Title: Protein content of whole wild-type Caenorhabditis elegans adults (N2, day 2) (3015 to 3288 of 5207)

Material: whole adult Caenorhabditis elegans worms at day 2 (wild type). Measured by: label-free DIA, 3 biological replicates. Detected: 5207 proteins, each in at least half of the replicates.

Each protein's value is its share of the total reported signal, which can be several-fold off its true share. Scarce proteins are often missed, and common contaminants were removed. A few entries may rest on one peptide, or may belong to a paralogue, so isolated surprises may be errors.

rank	gene	name	abundance (ppm)
3015	icpp-55	Aminopeptidase P N-terminal domain-containing protein	20
3016	gob-1	Trehalose-phosphatase	20
3017	cox-11	Cytochrome c oxidase assembly protein COX11, mitochondrial	20
3018	pars-2	Probable proline--tRNA ligase, mitochondrial	20
3019	adbp-1	Adr-2-binding protein 1	20
3020	CELE_Y18D10A.11	Dynein regulatory complex subunit 4	20
3021	mogs-1	Mannosyl-oligosaccharide glucosidase	20
3022	CELE_F28D9.4	Transmembrane protein 242	20
3023	ZK643.5	Uncharacterized protein ZK643.5	20
3024	tdp-1	Tar DNA-binding protein homolog 1	20
3025	clpf-1	Protein clpf-1	20
3026	ints-4	INTegrator complex Subunit homolog	20
3027	riok-1	Serine/threonine-protein kinase RIO1	20
3028	CELE_M04B2.4	FAD-dependent oxidoreductase domain-containing protein 1	20
3029	mrpl-54	Large ribosomal subunit protein mL54	20
3030	T19C3.4	Uncharacterized protein T19C3.4	20
3031	CELE_F54C9.9	Protein KRI1 homolog	20
3032	ttc-37	TPR_REGION domain-containing protein	20
3033	CELE_H20J04.9	Methyltransferase domain-containing protein	20
3034	CELE_ZK105.1	T20D4.11-like domain-containing protein	20
3035	mrpl-12	Mitochondrial Ribosomal Protein, Large	20
3036	CELE_Y105C5B.15	Purple acid phosphatase	19
3037	CELE_Y46G5A.18	R3H-associated N-terminal domain-containing protein	19
3038	mrpl-48	Small ribosomal subunit protein uS10 domain-containing protein	19
3039	syf-2	Pre-mRNA-splicing factor syf-2	19
3040	zyg-12	Zygote defective protein 12	19
3041	CELE_T25B2.2	Uncharacterized protein	19
3042	ptp-2	Tyrosine-protein phosphatase non-receptor type ptp-2	19
3043	dot-1.1	Histone-lysine N-methyltransferase, H3 lysine-79 specific	19
3044	ugt-64	glucuronosyltransferase	19
3045	mms-19	MMS19 nucleotide excision repair protein	19
3046	ccg-1	Conserved Cysteine/Glycine domain protein	19
3047	cdap-2	SH3 domain-containing protein	19
3048	CELE_R08B4.3	CULT domain-containing protein	19
3049	fdps-1	Farnesyl pyrophosphate synthase	19
3050	CELE_Y45G5AL.1	Late endosomal/lysosomal adaptor and MAPK and MTOR activator 1	19
3051	CELE_T08B1.1	Major facilitator superfamily (MFS) profile domain-containing protein	19
3052	ras-1	GTP binding protein	19
3053	CELE_Y54F10AR.2	Mitochondrial genome maintenance exonuclease 1	19
3054	atg-4.1	Cysteine protease atg-4.1	19
3055	CELE_F13C5.2	Bromo domain-containing protein	19
3056	akt-1/akt-2	Serine/threonine-protein kinase akt-1	19
3057	smc-5	Structural maintenance of chromosomes protein 5	19
3058	CELE_F35A5.8	SH3 domain-containing GRB2-like protein B1	19
3059	edg-1	Protein edg-1	19
3060	pkc-1	Protein kinase C-like 1B	19
3061	ctr-9	RNA polymerase-associated protein CTR9	19
3062	dod-23	Downstream Of DAF-16 (Regulated by DAF-16)	19
3063	CELE_Y41D4A.6	Glutamyl-tRNA(Gln) amidotransferase subunit A, mitochondrial	19
3064	unc-23	BAG domain-containing protein	19
3065	CELE_W06E11.1	RNB domain-containing protein	19
3066	C34E10.10	rRNA-processing protein UTP23 homolog	19
3067	CELE_H20J04.4	RNA helicase	19
3068	CELE_F25B4.8	CENP-V/GFA domain-containing protein	19
3069	vps-36	Vacuolar protein-sorting-associated protein 36	19
3070	cogc-4	Conserved oligomeric Golgi complex subunit 4	19
3071	usp-48	Ubiquitin carboxyl-terminal hydrolase usp-48	19
3072	atg-18	Autophagy-related protein 18	19
3073	C08B11.9	Uncharacterized protein C08B11.9	19
3074	CELE_T09A5.15	Small integral membrane protein 26	19
3075	CELE_F18C12.3	Serum response factor-binding protein 1	19
3076	CELE_Y105E8A.2	Endoplasmic reticulum lectin 1	19
3077	unc-73	CRAL-TRIO domain-containing protein	19
3078	chin-1	Chimerin 2	19
3079	let-504	NF-kappa-B-activating protein C-terminal domain-containing protein	19
3080	CELE_T24H10.4	Transmembrane protein 53	19
3081	tag-229	Hemimethylated DNA-binding domain-containing protein	19
3082	CELE_Y39B6A.3	Iron-sulfur cluster assembly 1 homolog, mitochondrial	19
3083	rsd-3	ENTH domain-containing protein	19
3084	C18E9.5	Conserved domain protein	19
3085	srp-1	Serine or cysteine protease inhibitor	19
3086	CELE_F02E9.10	WD_REPEATS_REGION domain-containing protein	19
3087	vms-1	tRNA endonuclease vms-1	19
3088	ttr-27	Transthyretin-like family protein	19
3089	ubr-1	E3 ubiquitin-protein ligase ubr-1	19
3090	asps-1	TUG ubiquitin-like domain-containing protein	19
3091	pro-2	Nucleolar complex protein 2 homolog	19
3092	pes-8	Patterned Expression Site	19
3093	CELE_Y60A3A.21	Conserved secreted protein	19
3094	sgk-1	Serine/threonine-protein kinase sgk-1	19
3095	cul-2	Cullin-2	19
3096	mig-2	Rac-like GTPase	19
3097	R06F6.8	Guanine nucleotide exchange factor subunit R06F6.8	19
3098	ctnb-1	Beta-catenin-like protein 1 N-terminal domain-containing protein	19
3099	C06H2.2	Phosphatidylcholine transfer protein	19
3100	rsr-2	SRRM2 protein homolog rsr-2	19
3101	hmp-1	Alpha-catenin-like protein hmp-1	19
3102	gtf-2f2	General transcription factor IIF subunit 2	19
3103	F44G4.1	Brix domain-containing protein F44G4.1	19
3104	C44B7.11	Putative endoplasmic reticulum metallopeptidase 1-B	19
3105	hmit-1.2	Proton myo-inositol cotransporter hmit-1.2	19
3106	scav-3	Sensory neuron membrane protein 2	19
3107	pir-1	RNA/RNP complex-1-interacting phosphatase homolog	19
3108	C01G5.5	NADP-dependent oxidoreductase domain-containing protein	19
3109	CELE_Y67D8A.2	Phosphorylase b kinase regulatory subunit	19
3110	klp-16	Kinesin like protein	18
3111	col-12/col-13	Cuticle collagen 12	18
3112	cdo-1	Cysteine dioxygenase 1	18
3113	mfn-1	Mitoferrin	18
3114	rbm-42	RNA-binding protein 42	18
3115	CELE_K08D8.6	CUB-like domain-containing protein	18
3116	hrg-10	DUF833-domain-containing protein	18
3117	CELE_R08F11.1	Non-lysosomal glucosylceramidase	18
3118	pgp-6	p-GlycoProtein related	18
3119	obr-4	Oxysterol-binding protein	18
3120	papl-1	Purple acid phosphatase	18
3121	tag-196	Cathepsin F	18
3122	znf-706	Nx	18
3123	vha-7/vha-6/vha-5/…	V-type proton ATPase 116 kDa subunit a 4	18
3124	ssp-35	MSP domain-containing protein	18
3125	vps-33.1	Vacuolar protein sorting-associated protein 33A	18
3126	let-858	Pre-mRNA-splicing factor CWC22 homolog	18
3127	coq-3	Ubiquinone biosynthesis O-methyltransferase, mitochondrial	18
3128	C11D2.4	Queuosine 5'-phosphate N-glycosylase/hydrolase	18
3129	F25B5.3	Putative cytosolic 5'-nucleotidase 3	18
3130	ZK632.2	Uncharacterized protein ZK632.2	18
3131	unc-25	Glutamate decarboxylase 1	18
3132	vab-9	Cell junction protein VAB-9	18
3133	mlc-7	EF-hand domain-containing protein	18
3134	F54D1.6/R09E10.5	Uncharacterized protein F54D1.6	18
3135	C05C12.5	Phosphoprotein	18
3136	pgp-1/pgp-3	Multidrug resistance protein pgp-1	18
3137	tat-5	Probable phospholipid-transporting ATPase tat-5	18
3138	CELE_T10E9.4	Domain of unknown function DX domain-containing protein	18
3139	C55A6.3	DeHydrogenases, Short chain	18
3140	dnj-25	J domain-containing protein	18
3141	arch-1	Protein archease-like	18
3142	timm-17B.1	Probable mitochondrial import inner membrane translocase subunit tim-17B.1	18
3143	ntl-4	CCR4-NOT transcription complex subunit 4	18
3144	ttb-1	Transcription initiation factor IIB	18
3145	ech-8	Enoyl-CoA Hydratase	18
3146	anmt-3	Nicotinamide N-methyltransferase-like	18
3147	sqv-1	UDP-glucuronate decarboxylase	18
3148	mel-28	Protein mel-28	18
3149	CELE_R10E9.2	Major sperm protein	18
3150	pqn-24	Prion-like-(Q/N-rich)-domain-bearing protein	18
3151	gpb-2	Guanine nucleotide-binding protein subunit beta-2	18
3152	CELE_ZK688.11	Transmembrane protein	18
3153	T05G5.5	Uncharacterized protein T05G5.5	18
3154	CELE_H27A22.1	Glutaminyl-peptide cyclotransferase	18
3155	C04H5.1	Multifunctional methyltransferase subunit TRM112-like protein	18
3156	C29F3.7	CUB-like domain-containing protein	18
3157	syp-2	Biogenesis of lysosome-related organelles complex 1 subunit 1	18
3158	rskn-2	Putative ribosomal protein S6 kinase alpha-2	18
3159	E02H1.1	Probable dimethyladenosine transferase	18
3160	CELE_F21C10.10	3-hydroxyacyl-CoA dehydrogenase NAD binding domain-containing protein	18
3161	prp-4	Pre-mRNA processing factor 4 (PRP4)-like domain-containing protein	18
3162	K02C4.3	Probable ubiquitin carboxyl-terminal hydrolase K02C4.3	18
3163	CELE_T08B6.9	Secreted protein	18
3164	CELE_Y66D12A.19	ArgoN domain-containing protein	18
3165	pfs-2	pre-mRNA 3' end processing protein pfs-2	17
3166	mig-22	Chondroitin sulfate synthase mig-22	17
3167	CELE_Y57A10A.13	3'-5' exonuclease domain-containing protein	17
3168	CELE_T14B4.1	tRNA/rRNA methyltransferase SpoU type domain-containing protein	17
3169	CELE_F54A3.2	TOG domain-containing protein	17
3170	CELE_Y94H6A.3	PRP16	17
3171	CELE_T01C8.2	PHB domain-containing protein	17
3172	C10G8.8	HABP4_PAI-RBP1 domain-containing protein	17
3173	CELE_T14B4.3	VWFA domain-containing protein	17
3174	mcat-1	[acyl-carrier-protein] S-malonyltransferase	17
3175	mon-2	Monensin-resistant homolog 2	17
3176	gst-39	glutathione transferase	17
3177	gls-1	Germline survival defective-1	17
3178	ubc-26	Ubiquitin-conjugating enzyme E2 J2	17
3179	CELE_F20G2.1	DeHydrogenases, Short chain	17
3180	thoc-5	THO complex subunit 5	17
3181	nmrk-1	Molybdopterin synthase catalytic subunit	17
3182	png-1	Peptide-N(4)-(N-acetyl-beta-glucosaminyl)asparagine amidase	17
3183	npp-24	Protein npp-24	17
3184	pqn-80	Hpc2-related domain-containing protein	17
3185	slc-30a5	Proton-coupled zinc antiporter SLC30A5	17
3186	dur-1	Dauer Up-Regulated	17
3187	scyl-1	Protein kinase domain-containing protein	17
3188	mep-1	MOG interacting and ectopic P-granules protein 1	17
3189	noa-1	G domain-containing protein	17
3190	CELE_Y69H2.7	ATP-dependent DNA helicase	17
3191	eral-1	GTPase Era, mitochondrial	17
3192	CELE_Y57G11C.33	Ras modification protein ERF4	17
3193	cdc-14	Tyrosine-protein phosphatase cdc-14	17
3194	pmp-2	Peroxisomal Membrane Protein related	17
3195	CELE_F26A3.1	Lipid droplet-associated hydrolase	17
3196	CELE_Y87G2A.2	Acyl-coenzyme A thioesterase 8	17
3197	sec-10	Exocyst complex component 5	17
3198	ulp-2	Ubiquitin-like protease 2	17
3199	CELE_R04F11.3	DNA polymerase delta subunit 3	17
3200	cyp-25a2	Cytochrome P450	17
3201	agef-1	SEC7 domain-containing protein	17
3202	CELE_Y105E8A.11	BolA-like protein 3	17
3203	puf-9	PUM-HD domain-containing protein	17
3204	itr-1	Inositol 1,4,5-trisphosphate receptor itr-1	17
3205	mat-3	Cell division cycle protein 23 homolog	17
3206	rtcb-1	RNA-splicing ligase RtcB homolog	17
3207	rsd-2	RSD-2 domain-containing protein	17
3208	lnkn-1	Protein linkin	17
3209	lon-8	Protein lon-8	17
3210	ZK370.4	Patatin-like phospholipase domain-containing protein ZK370.4	17
3211	pqn-89	Prion-like-(Q/N-rich)-domain-bearing protein	17
3212	C52B11.5	NF-kappa-B inhibitor-interacting Ras-like protein 1	17
3213	tat-1	Phospholipid-transporting ATPase tat-1	17
3214	phip-1	Sex-regulated protein janus-B	17
3215	CELE_Y25C1A.7	Yip1 domain-containing protein	17
3216	mel-11	cGMP-dependent protein kinase interacting domain-containing protein	17
3217	CELE_T23G7.3	G-patch domain-containing protein	17
3218	ssup-72	RNA polymerase II subunit A C-terminal domain phosphatase ssup-72	17
3219	C09G9.1	Rhomboid domain-containing protein	17
3220	usp-39	Ubiquitin carboxyl-terminal hydrolase 39	17
3221	dnc-5	Dynactin subunit 5	17
3222	clh-1	CBS domain-containing protein	17
3223	mrpl-36	Ribosomal protein	17
3224	mak-2	MAP kinase-activated protein kinase mak-2	17
3225	xbx-6	Protein lifeguard 1-like	17
3226	C02D5.4	Glutathione S-transferase omega	17
3227	elpc-4	Elongator complex protein 4	17
3228	ZK688.5	Uncharacterized protein ZK688.5	17
3229	cyk-3	Ubiquitin carboxyl-terminal hydrolase cyk-3	17
3230	hgap-2	Ral GTPase-activating protein subunit alpha/beta N-terminal domain-containing protein	16
3231	F54F2.9	Uncharacterized protein F54F2.9	16
3232	bmk-1	Kinesin-like protein	16
3233	ndg-4	Nose resistant-to-fluoxetine protein N-terminal domain-containing protein	16
3234	exos-3	Exosome complex component RRP40	16
3235	CELE_F09E5.7	PI31_Prot_N domain-containing protein	16
3236	cdc-73	Cell division cycle protein 73	16
3237	sec-6	Exocyst complex component 3	16
3238	cgp-1	GTP-binding protein cgp-1	16
3239	CELE_Y69A2AR.16	Exportin-4	16
3240	CELE_T04A11.1	Phenazine biosynthesis-like domain-containing protein	16
3241	ints-3	SOSS complex subunit A homolog	16
3242	glna-1	glutaminase	16
3243	clec-173	C-type lectin domain-containing protein	16
3244	CELE_F21F3.6	DUF4149 domain-containing protein	16
3245	CELE_F13G3.6	Glycosyltransferase 2-like domain-containing protein	16
3246	gana-1	Alpha-galactosidase	16
3247	sql-1	GRIP domain-containing protein	16
3248	plc-4	Phosphoinositide phospholipase C	16
3249	CELE_Y37D8A.3	Abnormal cell migration protein 18-like fibronectin type I domain-containing protein	16
3250	srr-4	Serpentine Receptor, class R	16
3251	sem-5	Sex muscle abnormal protein 5	16
3252	bmy-1	Boca/MESD chaperone for YWTD beta-propeller-EGF	16
3253	C17B7.15	T20D4.11-like domain-containing protein	16
3254	npp-4	Nucleoporin p58/p45	16
3255	mspn-1	Mitochondrial sorting homolog	16
3256	natb-1	N-alpha-acetyltransferase 20	16
3257	spig-11	DUF19 domain-containing protein	16
3258	dcp-66	Transcription factor dcp-66	16
3259	CELE_T07F10.3	RRM domain-containing protein	16
3260	CELE_F13H8.3	Inosine/uridine-preferring nucleoside hydrolase domain-containing protein	16
3261	rha-1	ATP-dependent RNA helicase A	16
3262	metl-17	Methyltransferase-like protein 17, mitochondrial	16
3263	CELE_K04F10.7	Protein FAM76A	16
3264	B0464.6	Uncharacterized protein B0464.6	16
3265	CELE_Y11D7A.10	NADH dehydrogenase [ubiquinone] 1 alpha subcomplex subunit 4	16
3266	lars-2	leucine--tRNA ligase	16
3267	rga-4	Rho-GAP domain-containing protein	16
3268	CELE_R148.5	PID domain-containing protein	16
3269	chdh-1	Glucose-methanol-choline oxidoreductase N-terminal domain-containing protein	16
3270	CELE_T20B5.2	Uncharacterized protein	16
3271	Y45F10C.4	UPF0375 protein Y45F10C.4	16
3272	sig-7	Peptidyl-prolyl cis-trans isomerase sig-7	16
3273	sdpn-1	SH3 domain-containing protein	16
3274	ptc-1	Protein patched homolog 1	16
3275	bpl-1	BPL/LPL catalytic domain-containing protein	16
3276	lelo-1	GSKIP domain-containing protein	16
3277	CELE_F31D4.2	Sugar phosphate phosphatase	16
3278	rab-39	Ras-related protein rab-39	16
3279	CELE_R05G9.3	Transmembrane protein	16
3280	mfsc-1	Major facilitator superfamily (MFS) profile domain-containing protein	16
3281	cpsf-4	Cleavage and polyadenylation specificity factor subunit 4	16
3282	T28D9.4	Uncharacterized protein T28D9.4	16
3283	CELE_R12C12.5	Charged multivesicular body protein 4b	16
3284	fask-1	RAP domain-containing protein	16
3285	ZK632.12	Uncharacterized protein ZK632.12	16
3286	tag-96	Galactokinase	16
3287	nsph-2	Nematode Specific Peptide family	16
3288	catp-8	Probable manganese-transporting ATPase catp-8	16